## Pseudomonas aeruginosa nirF (Protein NirF)

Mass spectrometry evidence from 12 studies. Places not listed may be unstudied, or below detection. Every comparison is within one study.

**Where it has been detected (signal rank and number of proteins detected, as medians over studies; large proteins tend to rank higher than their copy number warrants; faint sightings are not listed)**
- cultured cells (Pseudomonas aeruginosa with Pseudomonas phage WCHPA-P1); #300 of 3400 (1 study)
- cultured cells; #1400 of 3000 (9 studies, middle half 880 to 1600)
- intracellular in epithelial cells (Pseudomonas aeruginosa with Homo sapiens); #2400 of 4200 (1 study)
- cultured cells (Pseudomonas aeruginosa with Pseudomonas phage phiKZ); #2200 of 3300 (1 study)

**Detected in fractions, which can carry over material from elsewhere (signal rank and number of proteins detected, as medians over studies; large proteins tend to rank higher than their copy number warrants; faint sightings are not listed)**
- cultured cells, extracellular vesicles; #280 of 1800 (1 study)